## clec-61, C-type LECtin in Caenorhabditis elegans

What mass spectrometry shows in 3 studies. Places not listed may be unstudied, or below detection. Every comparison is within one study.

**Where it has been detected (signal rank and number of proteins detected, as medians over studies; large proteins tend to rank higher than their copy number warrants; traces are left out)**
  young adult: rank 3100 of 5400 (1 study)

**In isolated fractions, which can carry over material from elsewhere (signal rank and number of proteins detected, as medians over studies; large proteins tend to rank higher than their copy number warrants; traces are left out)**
  whole-animal lysate, soluble fraction: rank 750 of 4000 (1 study)

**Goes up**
  whole L1 larvae of Caenorhabditis elegans (wild type N2); UV-B (60 mJ/cm2, 6 h) vs mock treatment: 1.7-fold (n=5)
  whole L1 larvae of Caenorhabditis elegans lin-52(n771) mutants; UV-B (60 mJ/cm2, 6 h) vs mock treatment: 1.8-fold (n=5)
  insoluble fraction of lysate from non-synchronized hsp-17 deletion Caenorhabditis elegans heated at 37 °C; added Sip1 vs no added chaperone: 4.9-fold (n=4)

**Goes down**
  1-day-old adult Caenorhabditis elegans sek-1 mutant worms; cisplatin (300 ug/ml, 6 h) vs untreated, in sek-1 mutants: 1.9-fold (n=4)